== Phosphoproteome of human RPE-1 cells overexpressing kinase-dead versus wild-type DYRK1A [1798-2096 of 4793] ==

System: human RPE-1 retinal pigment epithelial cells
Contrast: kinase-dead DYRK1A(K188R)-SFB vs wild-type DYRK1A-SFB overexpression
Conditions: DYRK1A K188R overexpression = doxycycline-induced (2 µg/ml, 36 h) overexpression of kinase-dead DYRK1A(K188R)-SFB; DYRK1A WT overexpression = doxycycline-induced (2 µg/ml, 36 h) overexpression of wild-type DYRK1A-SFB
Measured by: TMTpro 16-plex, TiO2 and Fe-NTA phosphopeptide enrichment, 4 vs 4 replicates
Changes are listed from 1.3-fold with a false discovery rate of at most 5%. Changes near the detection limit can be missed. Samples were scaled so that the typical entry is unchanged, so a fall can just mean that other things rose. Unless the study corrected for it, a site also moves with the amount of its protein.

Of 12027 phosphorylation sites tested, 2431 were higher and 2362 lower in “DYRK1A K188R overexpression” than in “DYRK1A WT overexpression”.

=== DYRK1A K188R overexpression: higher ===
ATAD5 S311 – ATPase family AAA domain-containing protein 5 [Q96QE3]; 2.2×, 4/4 agree
MECP2 S229 – Methyl-CpG-binding protein 2 [P51608]; 2.2×, 4/4 agree
POM121 T104 – Nuclear envelope pore membrane protein POM 121 [Q96HA1]; 2.2×, 4/4 agree
HN1L S116 – Hematological and neurological expressed 1-like protein [H3BU16]; 2.2×, 4/4 agree
WDHD1 S367 – WD repeat and HMG-box DNA-binding protein 1 [O75717]; 2.2×, 4/4 agree
DDX3X S594 – ATP-dependent RNA helicase DDX3X [O00571]; 2.2×, 4/4 agree
PLEKHA6 S940 – Pleckstrin homology domain-containing family A member 6 [Q9Y2H5]; 2.2×, 4/4 agree
EMSY S238 – BRCA2-interacting transcriptional repressor EMSY [Q7Z589]; 2.2×, 4/4 agree
RANBP3 S108 – Ran-binding protein 3 [Q9H6Z4]; 2.2×, 4/4 agree
GAS2L1 T334 – GAS2-like protein 1 [Q99501]; 2.2×, 4/4 agree
HMGA1 S44 – High mobility group protein HMG-I/HMG-Y [P17096]; 2.2×, 4/4 agree
ZKSCAN1 S208 – Zinc finger protein with KRAB and SCAN domains 1 [P17029]; 2.2×, 4/4 agree
AHNAK S1445 – Neuroblast differentiation-associated protein AHNAK [Q09666]; 2.2×, 4/4 agree
DEK S32 – Protein DEK [P35659]; 2.2×, 4/4 agree
WDR62 S1144 – WD repeat-containing protein 62 [O43379]; 2.2×, 4/4 agree
EME1 S111 – Structure-specific endonuclease subunit EME1 [Q96AY2]; 2.2×, 4/4 agree
MBD4 S387 – Methyl-CpG-binding domain protein 4 [O95243]; 2.2×, 4/4 agree
ERC1 S191 – ELKS/Rab6-interacting/CAST family member 1 [Q8IUD2]; 2.2×, 4/4 agree
LMNB1 S391 – Lamin-B1 [P20700]; 2.2×, 4/4 agree
ARHGAP29 S930 – Rho GTPase-activating protein 29 [Q52LW3]; 2.2×, 4/4 agree
SMTN S357 – Smoothelin [P53814]; 2.2×, 4/4 agree
C17orf49 S36 – Chromatin complexes subunit BAP18 [F8W038]; 2.2×, 4/4 agree
SUPT16H S1013 – FACT complex subunit SPT16 [Q9Y5B9]; 2.2×, 4/4 agree
CHAF1B S410 – Chromatin assembly factor 1 subunit B [Q13112]; 2.2×, 4/4 agree
SMC4 S50 – Structural maintenance of chromosomes protein 4 [Q9NTJ3]; 2.2×, 4/4 agree
ZCCHC7 S482 – Zinc finger CCHC domain-containing protein 7 [Q8N3Z6]; 2.2×, 4/4 agree
CETN2 S14 – Centrin-2 [P41208]; 2.2×, 4/4 agree
SMPD4 S792 – Sphingomyelin phosphodiesterase 4 [Q9NXE4]; 2.2×, 4/4 agree
RIF1 S2393 – Telomere-associated protein RIF1 [Q5UIP0]; 2.2×, 4/4 agree
ERC1 T188 – ELKS/Rab6-interacting/CAST family member 1 [Q8IUD2]; 2.2×, 4/4 agree
HMGA2 S44 – High mobility group protein HMGI-C [P52926]; 2.2×, 4/4 agree
BEND3 S164 – BEN domain-containing protein 3 [Q5T5X7]; 2.2×, 4/4 agree
HNRNPA3 S14 – Heterogeneous nuclear ribonucleoprotein A3 [P51991]; 2.2×, 4/4 agree
SHCBP1 S273 – SHC SH2 domain-binding protein 1 [Q8NEM2]; 2.2×, 4/4 agree
CLCC1 S509 – Chloride channel CLIC-like protein 1 [Q96S66]; 2.2×, 4/4 agree
RIF1 S1008 – Telomere-associated protein RIF1 [Q5UIP0]; 2.2×, 4/4 agree
EEF2 S279 – Elongation factor 2 [P13639]; 2.2×, 4/4 agree
PACS1 S495 – Phosphofurin acidic cluster sorting protein 1 [Q6VY07]; 2.1×, 4/4 agree
SLX4IP S130 – Protein SLX4IP [Q5VYV7]; 2.1×, 4/4 agree
LIG1 S66 – DNA ligase 1 [P18858]; 2.1×, 4/4 agree
DDX21 S89 – Nucleolar RNA helicase 2 [Q9NR30]; 2.1×, 4/4 agree
TMCO1 S48 – Transmembrane and coiled-coil domain-containing protein 1 [J3KS45]; 2.1×, 4/4 agree
CHD1 T1700 – Chromodomain-helicase-DNA-binding protein 1 [O14646]; 2.1×, 4/4 agree
LIG1 S913 – DNA ligase 1 [P18858]; 2.1×, 4/4 agree
TBC1D1 S559 – TBC1 domain family member 1 [Q86TI0]; 2.1×, 4/4 agree
PDS5B S1283 – Sister chromatid cohesion protein PDS5 homolog B [Q9NTI5]; 2.1×, 4/4 agree
HIRIP3 S551 – HIRA-interacting protein 3 [Q9BW71]; 2.1×, 4/4 agree
CD2BP2 S195 – CD2 antigen cytoplasmic tail-binding protein 2 [O95400]; 2.1×, 4/4 agree
TEX2 S165 – Testis-expressed protein 2 [Q8IWB9]; 2.1×, 4/4 agree
ZNF267 S230 – Zinc finger protein 267 [Q14586]; 2.1×, 4/4 agree
POLD3 S307 – DNA polymerase delta subunit 3 [Q15054]; 2.1×, 4/4 agree
HTT S1199 – Huntingtin [P42858]; 2.1×, 4/4 agree
MAP7D1 S125 – MAP7 domain-containing protein 1 [Q3KQU3]; 2.1×, 4/4 agree
MSH6 S79 – DNA mismatch repair protein Msh6 [P52701]; 2.1×, 4/4 agree
SMTN S304 – Smoothelin [P53814]; 2.1×, 4/4 agree
CKAP4 S17 – Cytoskeleton-associated protein 4 [Q07065]; 2.1×, 4/4 agree
NFKB1 S893 – Nuclear factor NF-kappa-B p105 subunit [P19838]; 2.1×, 4/4 agree
ZBTB44 S194 – Zinc finger and BTB domain-containing protein 44 [Q8NCP5]; 2.1×, 4/4 agree
MCM6 S271 – DNA replication licensing factor MCM6 [Q14566]; 2.1×, 4/4 agree
ZNF800 S647 – Zinc finger protein 800 [Q2TB10]; 2.1×, 4/4 agree
NFIC S276 – Nuclear factor 1 C-type [P08651]; 2.1×, 4/4 agree
LRPAP1 S50 – Alpha-2-macroglobulin receptor-associated protein [P30533]; 2.1×, 4/4 agree
AHNAK S1571 – Neuroblast differentiation-associated protein AHNAK [Q09666]; 2.1×, 4/4 agree
NAP1L4 S14 – Nucleosome assembly protein 1-like 4 [Q99733]; 2.1×, 4/4 agree
EHBP1 S787 – EH domain-binding protein 1 [Q8NDI1]; 2.1×, 4/4 agree
MAP1B S614 – Microtubule-associated protein 1B [P46821]; 2.1×, 4/4 agree
DMAP1 T445 – DNA methyltransferase 1-associated protein 1 [Q9NPF5]; 2.1×, 4/4 agree
FAM171A1 S723 – Protein FAM171A1 [Q5VUB5]; 2.1×, 4/4 agree
DNM1L S616 – Dynamin-1-like protein [O00429]; 2.1×, 4/4 agree
PITPNM1 S896 – Membrane-associated phosphatidylinositol transfer protein 1 [O00562]; 2.1×, 4/4 agree
SRRM2 S1099 – Serine/arginine repetitive matrix protein 2 [Q9UQ35]; 2.1×, 4/4 agree
SCRIB S683 – Protein scribble homolog [A0A0G2JMS7]; 2.1×, 4/4 agree
CHAF1A S255 – Chromatin assembly factor 1 subunit A [Q13111]; 2.1×, 4/4 agree
NCL T84 – Nucleolin [P19338]; 2.1×, 4/4 agree
ARHGAP23 S361 – Rho GTPase-activating protein 23 [Q9P227]; 2.1×, 4/4 agree
KAT6A S1089 – Histone acetyltransferase KAT6A [Q92794]; 2.1×, 4/4 agree
ATAD5 S614 – ATPase family AAA domain-containing protein 5 [Q96QE3]; 2.1×, 4/4 agree
ESF1 S153 – ESF1 homolog [Q9H501]; 2.1×, 4/4 agree
CEP170 S1160 – Centrosomal protein of 170 kDa [Q5SW79]; 2.1×, 4/4 agree
RO60 S19 – RNA-binding protein RO60 [P10155]; 2.1×, 4/4 agree
DLG5 S972 – Disks large homolog 5 [Q8TDM6]; 2.1×, 4/4 agree
CAMSAP1 S862 – Calmodulin-regulated spectrin-associated protein 1 [Q5T5Y3]; 2.1×, 4/4 agree
NR2C1 S64 – Nuclear receptor subfamily 2 group C member 1 [P13056]; 2.1×, 4/4 agree
ASPM S425 – Abnormal spindle-like microcephaly-associated protein [Q8IZT6]; 2.1×, 4/4 agree
SEPTIN9 T42 – Septin-9 [Q9UHD8]; 2.1×, 4/4 agree
UCKL1 S56 – Uridine-cytidine kinase-like 1 [Q9NWZ5]; 2.1×, 4/4 agree
PHC1 S861 – Polyhomeotic-like protein 1 [P78364]; 2.1×, 4/4 agree
RPS6KA4 S745 – Ribosomal protein S6 kinase alpha-4 [O75676]; 2.1×, 4/4 agree
MAP4K4 S5 – Mitogen-activated protein kinase kinase kinase kinase 4 [O95819]; 2.1×, 4/4 agree
BRD1 S814 – Bromodomain-containing protein 1 [O95696]; 2.1×, 4/4 agree
PSMF1 S153 – Proteasome inhibitor PI31 subunit [Q92530]; 2.1×, 4/4 agree
AHNAK S3412 – Neuroblast differentiation-associated protein AHNAK [Q09666]; 2.1×, 4/4 agree
ZYX S281 – Zyxin [Q15942]; 2.1×, 4/4 agree
LMNB1 T575 – Lamin-B1 [P20700]; 2.1×, 4/4 agree
C1orf86 S89 – Fanconi anemia-associated protein of 20 kDa [H7C3A6]; 2.1×, 4/4 agree
GLI2 S808 – Zinc finger protein GLI2 [P10070]; 2.1×, 4/4 agree
RSF1 S473 – Remodeling and spacing factor 1 [Q96T23]; 2.1×, 4/4 agree
ZC3HC1 S321 – Nuclear-interacting partner of ALK [Q86WB0]; 2.1×, 4/4 agree
BEND3 S33 – BEN domain-containing protein 3 [Q5T5X7]; 2.1×, 4/4 agree
AHNAK S5769 – Neuroblast differentiation-associated protein AHNAK [Q09666]; 2.1×, 4/4 agree
PLEKHM2 S334 – Pleckstrin homology domain-containing family M member 2 [Q8IWE5]; 2.1×, 4/4 agree
SAP30BP S104 – SAP30-binding protein [Q9UHR5]; 2.1×, 4/4 agree
SH3BP4 S877 – SH3 domain-binding protein 4 [Q9P0V3]; 2.1×, 4/4 agree
PSIP1 T141 – PC4 and SFRS1-interacting protein [O75475]; 2.1×, 4/4 agree
TBC1D2 S436 – TBC1 domain family member 2A [Q9BYX2]; 2.1×, 4/4 agree
CEP170 S1198 – Centrosomal protein of 170 kDa [Q5SW79]; 2.1×, 4/4 agree
TROAP S334 – Tastin [Q12815]; 2.1×, 4/4 agree
RBM6 S1025 – RNA-binding protein 6 [P78332]; 2.1×, 4/4 agree
mkl1 S546 – MKL/myocardin-like protein 1 [W0Z7M9]; 2.1×, 4/4 agree
PDCD11 T437 – Protein RRP5 homolog [Q14690]; 2.1×, 4/4 agree
HNRNPA1 S199 – Heterogeneous nuclear ribonucleoprotein A1 [P09651]; 2.1×, 4/4 agree
AHCTF1 S2089 – Protein ELYS [Q8WYP5]; 2.1×, 4/4 agree
KDM3B S289 – Lysine-specific demethylase 3B [Q7LBC6]; 2.1×, 4/4 agree
DNMBP S1258 – Dynamin-binding protein [Q6XZF7]; 2.1×, 4/4 agree
NUP210 T1844 – Nuclear pore membrane glycoprotein 210 [Q8TEM1]; 2.1×, 4/4 agree
UIMC1 S29 – BRCA1-A complex subunit RAP80 [Q96RL1]; 2.1×, 4/4 agree
SELK S51 – Selenoprotein K [F8WAX7]; 2.1×, 4/4 agree
BTAF1 S237 – TATA-binding protein-associated factor 172 [A0A0A0MTH9]; 2.1×, 4/4 agree
RIF1 T1372 – Telomere-associated protein RIF1 [Q5UIP0]; 2.1×, 4/4 agree
MCPH1 S548 – Microcephalin [Q8NEM0]; 2.1×, 4/4 agree
TMPO S306 – Lamina-associated polypeptide 2, isoforms beta/gamma [P42167]; 2.1×, 4/4 agree
WEE1 S642 – Wee1-like protein kinase [P30291]; 2.1×, 4/4 agree
PPP1R12A S509 – Protein phosphatase 1 regulatory subunit 12A [O14974]; 2.1×, 4/4 agree
CCDC14 S124 – Coiled-coil domain-containing protein 14 [Q49A88]; 2.1×, 4/4 agree
ARHGDIA S34 – Rho GDP-dissociation inhibitor 1 [P52565]; 2.1×, 4/4 agree
SPAG9 S265 and/or S268 – C-Jun-amino-terminal kinase-interacting protein 4 [O60271]; 2.1×, 4/4 agree
CEP131 S47 – Centrosomal protein of 131 kDa [Q9UPN4]; 2.1×, 4/4 agree
IQGAP3 S1424 – Ras GTPase-activating-like protein IQGAP3 [Q86VI3]; 2.1×, 4/4 agree
NSRP1 T275 – Nuclear speckle splicing regulatory protein 1 [Q9H0G5]; 2.1×, 4/4 agree
CDK13 S525 – Cyclin-dependent kinase 13 [Q14004]; 2.1×, 4/4 agree
DNAJB1 S149 – DnaJ homolog subfamily B member 1 [P25685]; 2.1×, 4/4 agree
CEP97 S308 – Centrosomal protein of 97 kDa [Q8IW35]; 2.1×, 4/4 agree
KIF23 S867 – Kinesin-like protein [Q02241]; 2.1×, 4/4 agree
PPP2R5E T7 – Serine/threonine-protein phosphatase 2A 56 kDa regulatory subunit epsilon isoform [Q16537]; 2.1×, 4/4 agree
NUP35 S73 – Nucleoporin NUP35 [Q8NFH5]; 2×, 4/4 agree
CPSF4 S212 – Cleavage and polyadenylation specificity factor subunit 4 [O95639]; 2×, 4/4 agree
TOP2A S1247 – DNA topoisomerase 2-alpha [P11388]; 2×, 4/4 agree
SURF6 S138 – Surfeit locus protein 6 [O75683]; 2×, 4/4 agree
TPR S2155 – Nucleoprotein TPR [P12270]; 2×, 4/4 agree
TASOR2 S340 – Protein TASOR 2 [Q5VWN6]; 2×, 4/4 agree
PHIP S1315 – PH-interacting protein [Q8WWQ0]; 2×, 4/4 agree
ARHGEF5 S445 – Rho guanine nucleotide exchange factor 5 [Q12774]; 2×, 4/4 agree
FMN2 S317 – Formin-2 [Q9NZ56]; 2×, 4/4 agree
KPNA2 S62 – Importin subunit alpha-1 [P52292]; 2×, 4/4 agree
TOP2B S1452 – DNA topoisomerase 2-beta [Q02880]; 2×, 4/4 agree
EI24 S326 and/or S330 – Etoposide-induced protein 2.4 homolog [O14681]; 2×, 4/4 agree
CCDC61 S336 – Centrosomal protein CCDC61 [Q9Y6R9]; 2×, 4/4 agree
NR2F1 T63 – COUP transcription factor 1 [P10589]; 2×, 4/4 agree
TCOF1 S156 – Treacle protein [Q13428]; 2×, 4/4 agree
DDX39A T171 – ATP-dependent RNA helicase DDX39A [O00148]; 2×, 4/4 agree

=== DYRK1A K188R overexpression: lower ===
KRT18 S18 – Keratin, type I cytoskeletal 18 [P05783]; 1.9×, 4/4 agree
CIC T472 – Protein capicua homolog [Q96RK0]; 1.9×, 4/4 agree
SRRM2 S1616 – Serine/arginine repetitive matrix protein 2 [Q9UQ35]; 1.9×, 4/4 agree
CTTNBP2NL S488 – CTTNBP2 N-terminal-like protein [Q9P2B4]; 1.9×, 4/4 agree
PTK2B S375 – Protein-tyrosine kinase 2-beta [Q14289]; 1.9×, 4/4 agree
PAK2 S55 – Serine/threonine-protein kinase PAK 2 [Q13177]; 1.9×, 4/4 agree
CDK9 T186 – Cyclin-dependent kinase 9 [P50750]; 1.9×, 4/4 agree
RPL15 S34 – Large ribosomal subunit protein eL15 [P61313]; 1.9×, 4/4 agree
CPEB4 S97 – Cytoplasmic polyadenylation element-binding protein 4 [Q17RY0]; 1.9×, 4/4 agree
TOMM70 S96 – Mitochondrial import receptor subunit TOM70 [O94826]; 1.9×, 4/4 agree
WDR48 S335 – WD repeat-containing protein 48 [Q8TAF3]; 1.9×, 4/4 agree
JCAD S680 – Junctional cadherin 5-associated protein [Q9P266]; 1.9×, 4/4 agree
NAV1 S296 – Neuron navigator 1 [Q8NEY1]; 1.9×, 4/4 agree
SRRM2 S783 – Serine/arginine repetitive matrix protein 2 [Q9UQ35]; 1.9×, 4/4 agree
CTNNB1 S675 – Catenin beta-1 [P35222]; 1.9×, 4/4 agree
RRBP1 S959 – Ribosome-binding protein 1 [Q9P2E9]; 1.9×, 4/4 agree
IRS2 S577 – Insulin receptor substrate 2 [Q9Y4H2]; 1.9×, 4/4 agree
ADCY6 S54 – Adenylate cyclase type 6 [O43306]; 1.9×, 4/4 agree
PPP1CA T320 – Serine/threonine-protein phosphatase PP1-alpha catalytic subunit [P62136]; 1.9×, 4/4 agree
SPECC1 S312 – Cytospin-B [Q5M775]; 1.9×, 4/4 agree
LARP1B S340 – La-related protein 1B [Q659C4]; 1.9×, 4/4 agree
S100A16 S2 – Protein S100-A16 [Q96FQ6]; 1.9×, 4/4 agree
RAB5C S124 – Ras-related protein Rab-5C [P51148]; 1.9×, 4/4 agree
MTMR10 S751 – Myotubularin-related protein 10 [Q9NXD2]; 1.9×, 4/4 agree
ABLIM1 S278 – Actin-binding LIM protein 1 [J3QSX6]; 1.9×, 4/4 agree
KRBA1 S101 – Protein KRBA1 [A5PL33]; 1.9×, 4/4 agree
TTYH3 S522 – Protein tweety homolog 3 [Q9C0H2]; 1.9×, 4/4 agree
C7orf43 T272 – Trafficking protein particle complex subunit 14 [B3KNS5]; 1.9×, 4/4 agree
SLC23A2 S81 – Solute carrier family 23 member 2 [Q9UGH3]; 1.8×, 4/4 agree
PTPN13 S1243 – Tyrosine-protein phosphatase non-receptor type 13 [Q12923]; 1.8×, 4/4 agree
CTNNA1 S641 – Catenin alpha-1 [P35221]; 1.8×, 4/4 agree
DTNA S641 – Dystrobrevin alpha [Q9Y4J8]; 1.8×, 4/4 agree
CLN3 S14 – Battenin [Q13286]; 1.8×, 4/4 agree
LLGL1 S956 – Lethal(2) giant larvae protein homolog 1 [A0A087WW77]; 1.8×, 4/4 agree
NFIX S288 – Nuclear factor 1 [Q14938]; 1.8×, 4/4 agree
VDAC1 S57 – Non-selective voltage-gated ion channel VDAC1 [P21796]; 1.8×, 4/4 agree
MAP1A S986 – Microtubule-associated protein 1A [P78559]; 1.8×, 4/4 agree
TOMM22 S15 – Mitochondrial import receptor subunit TOM22 homolog [Q9NS69]; 1.8×, 4/4 agree
UBE2J1 S266 – Ubiquitin-conjugating enzyme E2 J1 [Q9Y385]; 1.8×, 4/4 agree
PDXDC1 S779 – Pyridoxal-dependent decarboxylase domain-containing protein 1 [Q6P996]; 1.8×, 4/4 agree
MFSD5 T442 – Molybdate-anion transporter [Q6N075]; 1.8×, 4/4 agree
PEAK1 S648 – Inactive tyrosine-protein kinase PEAK1 [Q9H792]; 1.8×, 4/4 agree
ABLIM3 S379 – Actin-binding LIM protein 3 [O94929]; 1.8×, 4/4 agree
IL6ST S667 – Interleukin-6 receptor subunit beta [P40189]; 1.8×, 4/4 agree
TPRN S245 – Taperin [Q4KMQ1]; 1.8×, 4/4 agree
CYBRD1 S260 – Plasma membrane ascorbate-dependent reductase CYBRD1 [Q53TN4]; 1.8×, 4/4 agree
GJA1 S306 – Gap junction alpha-1 protein [P17302]; 1.8×, 4/4 agree
IRS2 S523 – Insulin receptor substrate 2 [Q9Y4H2]; 1.8×, 4/4 agree
MACF1 S5808 – Microtubule-actin cross-linking factor 1, isoforms 1/2/3/4/5 [Q9UPN3]; 1.8×, 4/4 agree
MBD1 S465 – Methyl-CpG binding domain protein 1 [Q9UIS9]; 1.8×, 4/4 agree
FAT4 S4876 – Protocadherin Fat 4 [Q6V0I7]; 1.8×, 4/4 agree
LMO7 T1425 – LIM domain only protein 7 [Q8WWI1]; 1.8×, 4/4 agree
ZC3H8 S59 – Zinc finger CCCH domain-containing protein 8 [A0A0C4DGZ1]; 1.8×, 4/4 agree
WWC2 T1004 – Protein WWC2 [Q6AWC2]; 1.8×, 4/4 agree
PRAG1 S740 – Inactive tyrosine-protein kinase PRAG1 [Q86YV5]; 1.8×, 4/4 agree
HSF1 S303 – Heat shock factor protein 1 [Q00613]; 1.8×, 4/4 agree
CTNND1 S352 – Catenin delta-1 [O60716]; 1.8×, 4/4 agree
TTC7A S697 – Tetratricopeptide repeat protein 7A [Q9ULT0]; 1.8×, 4/4 agree
ZNF106 S641 – Zinc finger protein 106 [Q9H2Y7]; 1.8×, 4/4 agree
CBARP S341 – Voltage-dependent calcium channel beta subunit-associated regulatory protein [Q8N350]; 1.8×, 4/4 agree
CKAP4 S26 – Cytoskeleton-associated protein 4 [Q07065]; 1.8×, 4/4 agree
AHNAK2 S278 – Protein AHNAK2 [Q8IVF2]; 1.8×, 4/4 agree
ATP13A3 S817 – Polyamine-transporting ATPase 13A3 [Q9H7F0]; 1.8×, 4/4 agree
FLNB S2478 – Filamin-B [O75369]; 1.8×, 4/4 agree
CHD8 S2046 – Chromodomain-helicase-DNA-binding protein 8 [Q9HCK8]; 1.8×, 4/4 agree
ZBTB34 S463 – Zinc finger and BTB domain-containing protein 34 [Q8NCN2]; 1.8×, 4/4 agree
DOCK7 S888 – Dedicator of cytokinesis protein 7 [Q96N67]; 1.8×, 4/4 agree
SPHKAP T650 – A-kinase anchor protein SPHKAP [Q2M3C7]; 1.8×, 4/4 agree
CDKN2AIP S201 – CDKN2A-interacting protein [Q9NXV6]; 1.8×, 4/4 agree
RRAGC T96 – Ras-related GTP-binding protein C [Q9HB90]; 1.8×, 4/4 agree
ASPSCR1 S500 – Tether containing UBX domain for GLUT4 [Q9BZE9]; 1.8×, 4/4 agree
NMD3 S468 – 60S ribosomal export protein NMD3 [Q96D46]; 1.8×, 4/4 agree
SHTN1 T537 – Shootin-1 [A0MZ66]; 1.8×, 3/3 agree
TTYH3 S437 – Protein tweety homolog 3 [Q9C0H2]; 1.8×, 4/4 agree
ABLIM1 S110 – Actin-binding LIM protein 1 [J3QSX6]; 1.8×, 4/4 agree
CBARP S528 – Voltage-dependent calcium channel beta subunit-associated regulatory protein [Q8N350]; 1.8×, 4/4 agree
ABLIM1 S329 – Actin-binding LIM protein 1 [J3QSX6]; 1.8×, 4/4 agree
PDXDC1 S786 – Pyridoxal-dependent decarboxylase domain-containing protein 1 [Q6P996]; 1.8×, 4/4 agree
GLCCI1 S406 – Glucocorticoid-induced transcript 1 protein [Q86VQ1]; 1.8×, 4/4 agree
RHBDF2 S385 – Inactive rhomboid protein 2 [Q6PJF5]; 1.8×, 4/4 agree
CCDC6 S240 – Coiled-coil domain-containing protein 6 [Q16204]; 1.8×, 4/4 agree
TNS1 S1024 – Tensin-1 [Q9HBL0]; 1.8×, 4/4 agree
ZC3HAV1 S492 – Zinc finger CCCH-type antiviral protein 1 [Q7Z2W4]; 1.8×, 4/4 agree
GPRC5C S383 – G-protein coupled receptor family C group 5 member C [Q9NQ84]; 1.8×, 4/4 agree
DTNA S637 – Dystrobrevin alpha [Q9Y4J8]; 1.8×, 4/4 agree
SYNE1 S8277 – Nesprin-1 [Q8NF91]; 1.8×, 4/4 agree
MIA3 S1706 – Transport and Golgi organization protein 1 homolog [Q5JRA6]; 1.8×, 4/4 agree
MYO18A S2020 – Unconventional myosin-XVIIIa [Q92614]; 1.8×, 4/4 agree
ZNF609 S846 and/or S849 – Zinc finger protein 609 [O15014]; 1.8×, 4/4 agree
PALLD S893 – Palladin [Q8WX93]; 1.8×, 4/4 agree
ICE2 S455 – Little elongation complex subunit 2 [Q659A1]; 1.8×, 4/4 agree
SLC30A1 S468 – Proton-coupled zinc antiporter SLC30A1 [Q9Y6M5]; 1.8×, 4/4 agree
STIM1 S521 – Stromal interaction molecule 1 [Q13586]; 1.8×, 4/4 agree
RPS2 S281 – 40S ribosomal protein S2 [P15880]; 1.8×, 4/4 agree
DIP2B S255 – Disco-interacting protein 2 homolog B [Q9P265]; 1.8×, 4/4 agree
SERPINH1 S141 – Serpin H1 [P50454]; 1.8×, 4/4 agree
PRKCA S226 – Protein kinase C alpha type [P17252]; 1.8×, 4/4 agree
PTK2 Y576 – Focal adhesion kinase 1 [Q05397]; 1.8×, 4/4 agree
PACSIN3 S319 – Protein kinase C and casein kinase substrate in neurons protein 3 [Q9UKS6]; 1.8×, 4/4 agree
LMO7 S263 – LIM domain only protein 7 [Q8WWI1]; 1.8×, 4/4 agree
RELT T223 – Tumor necrosis factor receptor superfamily member 19L [Q969Z4]; 1.8×, 4/4 agree
MSL1 S205 – Male-specific lethal 1 homolog [Q68DK7]; 1.8×, 4/4 agree
SHANK2 S1380 – SH3 and multiple ankyrin repeat domains protein 2 [Q9UPX8]; 1.8×, 4/4 agree
SHROOM2 S779 – Protein Shroom2 [Q13796]; 1.8×, 4/4 agree
STK24 T190 – Serine/threonine-protein kinase 25 [Q9Y6E0]; 1.8×, 4/4 agree
PSEN1 S274 – Presenilin [E7ES96]; 1.8×, 4/4 agree
RETREG3 S260 – Reticulophagy regulator 3 [Q86VR2]; 1.8×, 4/4 agree
ARHGAP5 S765 – Rho GTPase-activating protein 5 [Q13017]; 1.8×, 4/4 agree
LMO7 S1510 – LIM domain only protein 7 [Q8WWI1]; 1.8×, 4/4 agree
TLN1 S2040 – Talin-1 [Q9Y490]; 1.8×, 4/4 agree
CYB5R3 S146 – NADH-cytochrome b5 reductase 3 [P00387]; 1.8×, 4/4 agree
WDR12 T221 – Ribosome biogenesis protein WDR12 [Q9GZL7]; 1.8×, 4/4 agree
CCDC9 S376 – Coiled-coil domain-containing protein 9 [Q9Y3X0]; 1.8×, 4/4 agree
ATP2B1 T1165 – Plasma membrane calcium-transporting ATPase 1 [P20020]; 1.8×, 4/4 agree
DOCK7 T907 – Dedicator of cytokinesis protein 7 [Q96N67]; 1.8×, 4/4 agree
DSG2 S701 – Desmoglein-2 [Q14126]; 1.8×, 4/4 agree
CBARP S621 – Voltage-dependent calcium channel beta subunit-associated regulatory protein [Q8N350]; 1.8×, 4/4 agree
LMNA S392 – Prelamin-A/C [P02545]; 1.8×, 4/4 agree
SORBS2 S298 – Sorbin and SH3 domain-containing protein 2 [O94875]; 1.8×, 4/4 agree
TGFB1I1 S164 – Transforming growth factor beta-1-induced transcript 1 protein [O43294]; 1.8×, 4/4 agree
FHDC1 S664 – FH2 domain-containing protein 1 [Q9C0D6]; 1.8×, 4/4 agree
CTTNBP2NL T490 – CTTNBP2 N-terminal-like protein [Q9P2B4]; 1.8×, 4/4 agree
AHDC1 S1403 – Transcription factor Gibbin [Q5TGY3]; 1.8×, 4/4 agree
A1BG T111 – Alpha-1B-glycoprotein [P04217]; 1.8×, 4/4 agree
MOB1A T35 – MOB kinase activator 1A [Q9H8S9]; 1.8×, 4/4 agree
GPSM1 S471 – G-protein-signaling modulator 1 [Q86YR5]; 1.8×, 4/4 agree
RSL1D1 T358 – Ribosomal L1 domain-containing protein 1 [O76021]; 1.8×, 4/4 agree
BNC2 S403 – Zinc finger protein basonuclin-2 [Q6ZN30]; 1.8×, 4/4 agree
NPDC1 S229 – Neural proliferation differentiation and control protein 1 [Q9NQX5]; 1.8×, 4/4 agree
STK11IP S775 – Serine/threonine-protein kinase 11-interacting protein [Q8N1F8]; 1.8×, 4/4 agree
DCBLD1 S513 – Discoidin, CUB and LCCL domain-containing protein 1 [Q8N8Z6]; 1.8×, 4/4 agree
MAP1A T616 – Microtubule-associated protein 1A [P78559]; 1.8×, 4/4 agree
KIAA0226 S410 – Run domain Beclin-1 interacting and cysteine-rich containing protein [E9PEM3]; 1.8×, 4/4 agree
ANXA2 T31 – Annexin A2 [P07355]; 1.8×, 4/4 agree
ZCCHC8 S658 – Zinc finger CCHC domain-containing protein 8 [Q6NZY4]; 1.8×, 4/4 agree
PLD2 S155 – Phospholipase D2 [O14939]; 1.8×, 4/4 agree
CDK12 S249 – Cyclin-dependent kinase 12 [Q9NYV4]; 1.8×, 4/4 agree
RPL18A T24 – 60S ribosomal protein L18a [Q02543]; 1.8×, 4/4 agree
CSF1 S533 – Macrophage colony-stimulating factor 1 [P09603]; 1.8×, 4/4 agree
PGAM5 S80 – Serine/threonine-protein phosphatase PGAM5, mitochondrial [Q96HS1]; 1.8×, 4/4 agree
PFN1 T39 – Profilin-1 [P07737]; 1.8×, 4/4 agree
ARID5A S463 – AT-rich interactive domain-containing protein 5A [Q03989]; 1.8×, 4/4 agree
ASAP1 T837 – Arf-GAP with SH3 domain, ANK repeat and PH domain-containing protein 1 [Q9ULH1]; 1.8×, 4/4 agree
SORBS2 S304 – Sorbin and SH3 domain-containing protein 2 [O94875]; 1.8×, 4/4 agree
NCK1 S89 – Cytoplasmic protein NCK1 [P16333]; 1.8×, 4/4 agree
SRRM2 S1905 – Serine/arginine repetitive matrix protein 2 [Q9UQ35]; 1.8×, 4/4 agree
MBOAT2 T474 – Membrane-bound glycerophospholipid O-acyltransferase 2 [Q6ZWT7]; 1.8×, 4/4 agree
VPS13D S1042 – Intermembrane lipid transfer protein VPS13D [Q5THJ4]; 1.8×, 4/4 agree
KRT8 S39 – Keratin, type II cytoskeletal 8 [P05787]; 1.8×, 4/4 agree